Protein transport protein Sec24A (C4B63_10g497) in Trypanosoma cruzi [A0A2V2VR96]

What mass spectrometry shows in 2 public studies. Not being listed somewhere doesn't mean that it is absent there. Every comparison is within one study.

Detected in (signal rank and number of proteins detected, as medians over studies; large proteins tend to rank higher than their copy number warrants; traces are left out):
* trypomastigotes	rank 1200 of 2300 (1 study)
* cultured cells	rank 1500 of 3200 (1 study)
* cultured cells (Trypanosoma cruzi with Rattus norvegicus)	rank 1500 of 3100 (1 study)

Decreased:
* Trypanosoma cruzi Sylvio X10 metacyclic trypomastigotes purified from culture vs Trypanosoma cruzi Sylvio X10 epimastigotes from axenic culture | metacyclic trypomastigotes vs epimastigotes | 1.6x (n=4)